Title: NADH dehydrogenase [ubiquinone] 1 alpha subcomplex subunit 12 (EGM_20225) in Macaca fascicularis

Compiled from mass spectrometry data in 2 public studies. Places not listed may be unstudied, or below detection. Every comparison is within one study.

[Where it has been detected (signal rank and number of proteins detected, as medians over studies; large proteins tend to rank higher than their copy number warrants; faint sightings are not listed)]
cerebral cortex; rank 580 of 5300 (1 study)
spinal cord; rank 640 of 5200 (1 study)
liver; rank 1600 of 4300 (1 study)